## gldL, GldL, Flavobacterium johnsoniae [A5FIS9]

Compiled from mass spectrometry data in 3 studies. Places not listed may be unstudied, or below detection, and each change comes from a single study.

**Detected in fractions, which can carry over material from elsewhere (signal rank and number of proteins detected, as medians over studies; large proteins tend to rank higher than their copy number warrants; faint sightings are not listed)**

• cultured cells, membranes  rank 50 of 1700 (2 studies, 32 to 69)
• cultured cells, outer membrane  rank 180 of 1800 (1 study)
• cultured cells, soluble fraction  rank 360 of 2400 (1 study)
• cultured cells, culture medium  rank 360 of 1200 (1 study)